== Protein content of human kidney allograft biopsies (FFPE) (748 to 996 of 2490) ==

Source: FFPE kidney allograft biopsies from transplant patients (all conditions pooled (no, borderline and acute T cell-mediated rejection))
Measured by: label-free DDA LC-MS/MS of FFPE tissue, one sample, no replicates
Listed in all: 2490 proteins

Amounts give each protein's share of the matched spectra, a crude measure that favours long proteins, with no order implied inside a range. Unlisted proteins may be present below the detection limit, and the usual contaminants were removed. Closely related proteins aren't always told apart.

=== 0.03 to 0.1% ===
A2M (Alpha-2-macroglobulin) [P01023]
ACAD8 (Isobutyryl-CoA dehydrogenase, mitochondrial) [Q9UKU7]
ACOT13 (Acyl-coenzyme A thioesterase 13) [Q9NPJ3]
AGT (Angiotensinogen) [P01019]
ALDH3A2 (Aldehyde dehydrogenase family 3 member A2) [P51648]
ALDH5A1 (Succinate-semialdehyde dehydrogenase, mitochondrial) [P51649]
AOX1 (Aldehyde oxidase) [Q06278]
APMAP (Adipocyte plasma membrane-associated protein) [Q9HDC9]
ARHGDIB (Rho GDP-dissociation inhibitor 2) [P52566]
ARPC1B (Actin-related protein 2/3 complex subunit 1B) [O15143]
ARPC3 (Actin-related protein 2/3 complex subunit 3) [O15145]
ATIC (Bifunctional purine biosynthesis protein ATIC) [P31939]
ATP5ME (ATP synthase F(0) complex subunit e, mitochondrial) [P56385]
ATP6V1B1 (V-type proton ATPase subunit B, kidney isoform) [P15313]
BLVRA (Biliverdin reductase A) [P53004]
CAPN2 (Calpain-2 catalytic subunit) [P17655]
CLTA (Clathrin light chain A) [P09496]
CLYBL (Citramalyl-CoA lyase, mitochondrial) [Q8N0X4]
CORO1B (Coronin-1B) [Q9BR76]
COX6C (Cytochrome c oxidase subunit 6C) [P09669]
CPT2 (Carnitine O-palmitoyltransferase 2, mitochondrial) [P23786]
CRAT (Carnitine O-acetyltransferase) [P43155]
CYC1 (Cytochrome c1, heme protein, mitochondrial) [P08574]
DES (Desmin) [P17661]
DYNC1H1 (Cytoplasmic dynein 1 heavy chain 1) [Q14204]
ECHDC1 (Ethylmalonyl-CoA decarboxylase) [Q9NTX5]
EHD1 (EH domain-containing protein 1) [Q9H4M9]
EHD4 (EH domain-containing protein 4) [Q9H223]
EIF4A1 (Eukaryotic initiation factor 4A-I) [P60842]
EPB41L3 (Band 4.1-like protein 3) [Q9Y2J2]
ETHE1 (Persulfide dioxygenase ETHE1, mitochondrial) [O95571]
G3BP1 (Ras GTPase-activating protein-binding protein 1) [Q13283]
G6PD (Glucose-6-phosphate 1-dehydrogenase) [P11413]
GAA (Lysosomal alpha-glucosidase) [P10253]
GLRX (Glutaredoxin-1) [P35754]
GM2A (Ganglioside GM2 activator) [P17900]
HMGCS2 (Hydroxymethylglutaryl-CoA synthase, mitochondrial) [P54868]
HSD17B8 ((3R)-3-hydroxyacyl-CoA dehydrogenase) [Q92506]
HSDL2 (Hydroxysteroid dehydrogenase-like protein 2) [Q6YN16]
ITGB1 (Integrin beta-1) [P05556]
ITIH2 (Inter-alpha-trypsin inhibitor heavy chain H2) [P19823]
KHDRBS1 (KH domain-containing, RNA-binding, signal transduction-associated protein 1) [Q07666]
LGALS3 (Galectin-3) [P17931]
LHPP (Phospholysine phosphohistidine inorganic pyrophosphate phosphatase) [Q9H008]
MACROH2A2 (Core histone macro-H2A.2) [Q9P0M6]
MAP4 (Microtubule-associated protein 4) [P27816]
MVP (Major vault protein) [Q14764]
NACA (Nascent polypeptide-associated complex subunit alpha, muscle-specific form) [E9PAV3]
NDUFA2 (NADH dehydrogenase [ubiquinone] 1 alpha subcomplex subunit 2) [O43678]
NDUFS8 (NADH dehydrogenase [ubiquinone] iron-sulfur protein 8, mitochondrial) [O00217]
NIT1 (Deaminated glutathione amidase) [Q86X76]
NPM1 (Nucleophosmin) [P06748]
NQO2 (Ribosyldihydronicotinamide dehydrogenase [quinone]) [P16083]
NSFL1C (NSFL1 cofactor p47) [Q9UNZ2]
PDCD6 (Programmed cell death protein 6) [O75340]
PDLIM2 (PDZ and LIM domain protein 2) [Q96JY6]
PDLIM5 (PDZ and LIM domain protein 5) [Q96HC4]
PGRMC2 (Membrane-associated progesterone receptor component 2) [O15173]
PLEC (Plectin) [Q15149]
PSAP (Prosaposin) [P07602]
PSMB9 (Proteasome subunit beta type-9) [P28065]
PSMD11 (26S proteasome non-ATPase regulatory subunit 11) [O00231]
RAC2 (Ras-related C3 botulinum toxin substrate 2) [P15153]
RPL13A (Large ribosomal subunit protein uL13) [P40429]
RPL19 (Large ribosomal subunit protein eL19) [P84098]
RPL22 (Large ribosomal subunit protein eL22) [P35268]
RPL29 (Large ribosomal subunit protein eL29) [P47914]
RPL35A (Large ribosomal subunit protein eL33) [P18077]
RPL36 (Large ribosomal subunit protein eL36) [Q9Y3U8]
RPS12 (Small ribosomal subunit protein eS12) [P25398]
RPS15 (Small ribosomal subunit protein uS19) [P62841]
SCARB2 (Lysosome membrane protein 2) [Q14108]
SFXN2 (Sideroflexin-2) [Q96NB2]
SIAE (Sialate O-acetylesterase) [Q9HAT2]
SLC25A1 (Tricarboxylate transport protein, mitochondrial) [P53007]
SNRPB (Small nuclear ribonucleoprotein-associated proteins B and B') [P14678]
SNRPD1 (Small nuclear ribonucleoprotein Sm D1) [P62314]
SNX12 (Sorting nexin-12) [Q9UMY4]
SOD1 (Superoxide dismutase [Cu-Zn]) [P00441]
SPRYD4 (SPRY domain-containing protein 4) [Q8WW59]
SRSF10 (Serine/arginine-rich splicing factor 10) [O75494]
SRSF6 (Serine/arginine-rich splicing factor 6) [Q13247]
SSB (Lupus La protein) [P05455]
SSR4 (Translocon-associated protein subunit delta) [P51571]
SUCLA2 (Succinate--CoA ligase [ADP-forming] subunit beta, mitochondrial) [Q9P2R7]
VPS35 (Vacuolar protein sorting-associated protein 35) [Q96QK1]
YWHAH (14-3-3 protein eta) [Q04917]

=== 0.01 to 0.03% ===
ACE (Angiotensin-converting enzyme) [P12821]
ACSS3 (Acyl-CoA synthetase short-chain family member 3, mitochondrial) [Q9H6R3]
AGXT2 (Alanine--glyoxylate aminotransferase 2, mitochondrial) [Q9BYV1]
AHSG (Alpha-2-HS-glycoprotein) [P02765]
AK1 (Adenylate kinase isoenzyme 1) [P00568]
ALDOC (Fructose-bisphosphate aldolase C) [P09972]
APOL2 (Apolipoprotein L2) [Q9BQE5]
ARPC5 (Actin-related protein 2/3 complex subunit 5) [O15511]
ATP1B1 (Sodium/potassium-transporting ATPase subunit beta-1) [P05026]
ATP5IF1 (ATPase inhibitor, mitochondrial) [Q9UII2]
ATP6V1F (V-type proton ATPase subunit F) [Q16864]
AUH (Methylglutaconyl-CoA hydratase, mitochondrial) [Q13825]
C8G (Complement component C8 gamma chain) [P07360]
CAND1 (Cullin-associated NEDD8-dissociated protein 1) [Q86VP6]
CAPZA1 (F-actin-capping protein subunit alpha-1) [P52907]
CD59 (CD59 glycoprotein) [P13987]
CHCHD3 (MICOS complex subunit MIC19) [Q9NX63]
CNN3 (Calponin-3) [Q15417]
CNP (2',3'-cyclic-nucleotide 3'-phosphodiesterase) [P09543]
CNPY2 (Protein canopy homolog 2) [Q9Y2B0]
COA3 (Cytochrome c oxidase assembly factor 3 homolog, mitochondrial) [Q9Y2R0]
COASY (Bifunctional coenzyme A synthase) [Q13057]
COL1A1 (Collagen alpha-1(I) chain) [P02452]
CORO1C (Coronin-1C) [Q9ULV4]
COX4I1 (Cytochrome c oxidase subunit 4 isoform 1, mitochondrial) [P13073]
COX5B (Cytochrome c oxidase subunit 5B, mitochondrial) [P10606]
CP (Ceruloplasmin) [P00450]
CPQ (Carboxypeptidase Q) [Q9Y646]
CPVL (Probable serine carboxypeptidase CPVL) [Q9H3G5]
CRK (Adapter molecule crk) [P46108]
CSNK2A1 (Casein kinase II subunit alpha) [P68400]
CSTB (Cystatin-B) [P04080]
CTSA (Lysosomal protective protein) [P10619]
CTSC (Dipeptidyl peptidase 1) [P53634]
CYCS (Cytochrome c) [P99999]
CYP4A11 (Cytochrome P450 4A11) [Q02928]
DBI (Acyl-CoA-binding protein) [P07108]
DDX6 (Probable ATP-dependent RNA helicase DDX6) [P26196]
DSTN (Destrin) [P60981]
EIF2S1 (Eukaryotic translation initiation factor 2 subunit 1) [P05198]
ENPEP (Glutamyl aminopeptidase) [Q07075]
EPX (Eosinophil peroxidase) [P11678]
FBL (rRNA 2'-O-methyltransferase fibrillarin) [P22087]
FIS1 (Mitochondrial fission 1 protein) [Q9Y3D6]
FLNB (Filamin-B) [O75369]
FN3K (Fructosamine-3-kinase) [Q9H479]
FUCA1 (Tissue alpha-L-fucosidase) [P04066]
GBE1 (1,4-alpha-glucan-branching enzyme) [Q04446]
GBP1 (Guanylate-binding protein 1) [P32455]
GLB1 (Beta-galactosidase) [P16278]
GLDC (Glycine dehydrogenase (decarboxylating), mitochondrial) [P23378]
GNA11 (Guanine nucleotide-binding protein subunit alpha-11) [P29992]
GNAS (Guanine nucleotide-binding protein G(s) subunit alpha isoforms XLas) [Q5JWF2]
GNB1 (Guanine nucleotide-binding protein G(I)/G(S)/G(T) subunit beta-1) [P62873]
GNPDA1 (Glucosamine-6-phosphate deaminase 1) [P46926]
GSTT1 (Glutathione S-transferase theta-1) [P30711]
H2AC21 (Histone H2A type 2-B) [Q8IUE6]
H2AC4 (Histone H2A type 1-B/E) [P04908]
H3-3A (Histone H3.3) [P84243]
HAO2 (2-Hydroxyacid oxidase 2) [Q9NYQ3]
HEBP1 (Heme-binding protein 1) [Q9NRV9]
HEXA (Beta-hexosaminidase subunit alpha) [P06865]
HK1 (Hexokinase-1) [P19367]
HKDC1 (Hexokinase HKDC1) [Q2TB90]
HNRNPA0 (Heterogeneous nuclear ribonucleoprotein A0) [Q13151]
HNRNPF (Heterogeneous nuclear ribonucleoprotein F) [P52597]
HNRNPUL1 (Heterogeneous nuclear ribonucleoprotein U-like protein 1) [Q9BUJ2]
HPRT1 (Hypoxanthine-guanine phosphoribosyltransferase) [P00492]
HRG (Histidine-rich glycoprotein) [P04196]
HSPA4 (Heat shock 70 kDa protein 4) [P34932]
IGKV3-20 (Immunoglobulin kappa variable 3-20) [P01619]
KPNB1 (Importin subunit beta-1) [Q14974]
LAMB1 (Laminin subunit beta-1) [P07942]
LAMTOR1 (Ragulator complex protein LAMTOR1) [Q6IAA8]
LIN7C (Protein lin-7 homolog C) [Q9NUP9]
LRPAP1 (Alpha-2-macroglobulin receptor-associated protein) [P30533]
LRRC47 (Leucine-rich repeat-containing protein 47) [Q8N1G4]
LYPLAL1 (Lysophospholipase-like protein 1) [Q5VWZ2]
MAN2B1 (Lysosomal alpha-mannosidase) [O00754]
MCCC1 (Methylcrotonoyl-CoA carboxylase subunit alpha, mitochondrial) [Q96RQ3]
ME2 (NAD-dependent malic enzyme, mitochondrial) [P23368]
MGST1 (Microsomal glutathione S-transferase 1) [P10620]
MRPL13 (Large ribosomal subunit protein uL13m) [Q9BYD1]
MSRA (Mitochondrial peptide methionine sulfoxide reductase) [Q9UJ68]
MYL9 (Myosin regulatory light polypeptide 9) [P24844]
NAP1L4 (Nucleosome assembly protein 1-like 4) [Q99733]
NAPA (Alpha-soluble NSF attachment protein) [P54920]
NDUFA10 (NADH dehydrogenase [ubiquinone] 1 alpha subcomplex subunit 10, mitochondrial) [O95299]
NDUFA8 (NADH dehydrogenase [ubiquinone] 1 alpha subcomplex subunit 8) [P51970]
NDUFB10 (NADH dehydrogenase [ubiquinone] 1 beta subcomplex subunit 10) [O96000]
NDUFB7 (NADH dehydrogenase [ubiquinone] 1 beta subcomplex subunit 7) [P17568]
NDUFB9 (NADH dehydrogenase [ubiquinone] 1 beta subcomplex subunit 9) [Q9Y6M9]
NDUFS6 (NADH dehydrogenase [ubiquinone] iron-sulfur protein 6, mitochondrial) [O75380]
NIPSNAP3A (Protein NipSnap homolog 3A) [Q9UFN0]
NME1 (Nucleoside diphosphate kinase A) [P15531]
NME3 (Nucleoside diphosphate kinase 3) [Q13232]
NQO1 (NAD(P)H dehydrogenase [quinone] 1) [P15559]
NUDT16 (U8 snoRNA-decapping enzyme) [Q96DE0]
PGM2 (Phosphopentomutase) [Q96G03]
PLG (Plasminogen) [P00747]
PLIN3 (Perilipin-3) [O60664]
PLPBP (Pyridoxal phosphate homeostasis protein) [O94903]
PPA1 (Inorganic pyrophosphatase) [Q15181]
PPA2 (Inorganic pyrophosphatase 2, mitochondrial) [Q9H2U2]
PPP2CA (Serine/threonine-protein phosphatase 2A catalytic subunit alpha isoform) [P67775]
PRKACA (cAMP-dependent protein kinase catalytic subunit alpha) [P17612]
PRODH2 (Hydroxyproline dehydrogenase) [Q9UF12]
PSMA3 (Proteasome subunit alpha type-3) [P25788]
PSMD2 (26S proteasome non-ATPase regulatory subunit 2) [Q13200]
PSPC1 (Paraspeckle component 1) [Q8WXF1]
PTGES2 (Prostaglandin E synthase 2) [Q9H7Z7]
PTGES3 (Prostaglandin E synthase 3) [Q15185]
PTMS (Parathymosin) [P20962]
QARS1 (Glutamine--tRNA ligase) [P47897]
RAB10 (Ras-related protein Rab-10) [P61026]
RAD23B (UV excision repair protein RAD23 homolog B) [P54727]
RALB (Ras-related protein Ral-B) [P11234]
RBM3 (RNA-binding protein 3) [P98179]
RPL27 (Large ribosomal subunit protein eL27) [P61353]
RPL36A (Large ribosomal subunit protein eL42) [P83881]
RPL38 (Large ribosomal subunit protein eL38) [P63173]
RPN2 (Dolichyl-diphosphooligosaccharide--protein glycosyltransferase subunit 2) [P04844]
RPS23 (Small ribosomal subunit protein uS12) [P62266]
RSU1 (Ras suppressor protein 1) [Q15404]
RTRAF (RNA transcription, translation and transport factor protein) [Q9Y224]
RUVBL1 (RuvB-like 1) [Q9Y265]
S100A4 (Protein S100-A4) [P26447]
S100A9 (Protein S100-A9) [P06702]
SARNP (SAP domain-containing ribonucleoprotein) [P82979]
SARS2 (Serine--tRNA ligase, mitochondrial) [Q9NP81]
SCLY (Selenocysteine lyase) [Q96I15]
SEC23A (Protein transport protein Sec23A) [Q15436]
SFXN3 (Sideroflexin-3) [Q9BWM7]
SLC4A1 (Band 3 anion transport protein) [P02730]
SMIM24 (Small integral membrane protein 24) [O75264]
SNRNP70 (U1 small nuclear ribonucleoprotein 70 kDa) [P08621]
SNRPB2 (U2 small nuclear ribonucleoprotein B'') [P08579]
SNRPD3 (Small nuclear ribonucleoprotein Sm D3) [P62318]
SNX5 (Sorting nexin-5) [Q9Y5X3]
SOD3 (Extracellular superoxide dismutase [Cu-Zn]) [P08294]
SRSF5 (Serine/arginine-rich splicing factor 5) [Q13243]
SRSF9 (Serine/arginine-rich splicing factor 9) [Q13242]
SSR1 (Translocon-associated protein subunit alpha) [P43307]
ST13 (Hsc70-interacting protein) [P50502]
STOM (Stomatin) [P27105]
STOML2 (Stomatin-like protein 2, mitochondrial) [Q9UJZ1]
SUMF2 (Inactive C-alpha-formylglycine-generating enzyme 2) [Q8NBJ7]
TBCA (Tubulin-specific chaperone A) [O75347]
TFAM (Transcription factor A, mitochondrial) [Q00059]
TMOD3 (Tropomodulin-3) [Q9NYL9]
TMT1A (Thiol S-methyltransferase TMT1A) [Q9H8H3]
TPMT (Thiopurine S-methyltransferase) [P51580]
TUBA1C (Tubulin alpha-1C chain) [Q9BQE3]
TUBB2A (Tubulin beta-2A chain) [Q13885]
TXNDC17 (Thioredoxin domain-containing protein 17) [Q9BRA2]
UCHL1 (Ubiquitin carboxyl-terminal hydrolase isozyme L1) [P09936]
UQCRQ (Cytochrome b-c1 complex subunit 8) [O14949]
VAPA (Vesicle-associated membrane protein-associated protein A) [Q9P0L0]
VARS1 (Valine--tRNA ligase) [P26640]
VASP (Vasodilator-stimulated phosphoprotein) [P50552]
VDAC3 (Non-selective voltage-gated ion channel VDAC3) [Q9Y277]
XRCC5 (X-ray repair cross-complementing protein 5) [P13010]